## B7Z6H4 DNA-directed RNA polymerase subunit in Homo sapiens

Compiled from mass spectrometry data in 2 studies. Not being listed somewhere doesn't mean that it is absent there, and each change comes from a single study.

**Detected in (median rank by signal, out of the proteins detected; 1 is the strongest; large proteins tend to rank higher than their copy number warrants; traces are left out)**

KCNR cells; rank 2300 of 8700 (1 study)
Mast97 cells; rank 2400 of 8700 (1 study)
MAST109 cells; rank 2400 of 8700 (1 study)
SEM cells; rank 3400 of 8100 (1 study)